**Canis lupus Uncharacterized protein (METTL17) [F1PNZ8]**

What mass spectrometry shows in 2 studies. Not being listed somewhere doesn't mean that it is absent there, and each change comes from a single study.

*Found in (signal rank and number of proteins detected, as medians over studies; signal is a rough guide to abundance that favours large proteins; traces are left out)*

  endothelial colony-forming cells  rank 4900 of 7200 (1 study)

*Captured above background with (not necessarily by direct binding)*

  claudin 18.1 pull-down vs GFP alone — anti-GFP pull-downs from MDCK-C7 cells expressing tagged human claudins or GFP — quantified only in Claudin 18.1 (n=4)
  claudin 18.2 pull-down vs GFP alone — anti-GFP pull-downs from MDCK-C7 cells expressing tagged human claudins or GFP — quantified only in Claudin 18.2 (n=4)